# Bacillus subtilis asd, Aspartate-semialdehyde dehydrogenase

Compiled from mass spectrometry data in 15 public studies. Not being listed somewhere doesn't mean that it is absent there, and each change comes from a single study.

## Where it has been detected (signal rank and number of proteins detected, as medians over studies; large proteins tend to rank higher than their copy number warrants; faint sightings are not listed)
  pellicle biofilm — rank 48 of 2500 (1 study)
  cultured cells — rank 150 of 1600 (9 studies, middle half 110 to 160)
  spores and germinating cells — rank 250 of 1500 (1 study)
  spores — rank 380 of 1500 (2 studies, 260 to 500)

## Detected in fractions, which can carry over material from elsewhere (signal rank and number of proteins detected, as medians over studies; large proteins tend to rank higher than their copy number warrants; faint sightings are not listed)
  cultured cells, soluble fraction — rank 100 of 1700 (1 study)
  cultured cells, cytosol — rank 130 of 930 (2 studies, 120 to 140)